Compounds identified in culture supernatant of the cyanobacterium Oscillatoria acuminata PCC 6304

Oscillatoria acuminata is a filamentous cyanobacterium that lacks heterocysts. Cultures were grown in shaking flasks and the cells removed by centrifugation. The spent medium was extracted by solid-phase extraction and analysed by LC-MS/MS, and the compounds were named by matching their fragment spectra to libraries.

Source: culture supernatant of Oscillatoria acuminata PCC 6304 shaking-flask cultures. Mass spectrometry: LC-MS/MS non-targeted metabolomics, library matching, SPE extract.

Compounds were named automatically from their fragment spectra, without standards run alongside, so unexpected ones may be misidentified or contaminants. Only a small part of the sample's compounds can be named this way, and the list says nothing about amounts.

- Dihydroactinidiolide
- Loliolide
- Lumichrome
- N-Acetylglucosamine
- N6-Threonylcarbamoyladenosine

N-Acetylglucosamine is a building block of the peptidoglycan cell wall and of extracellular polysaccharides, so it may come from wall turnover. Loliolide, dihydroactinidiolide and lumichrome are breakdown products of carotenoids and riboflavin.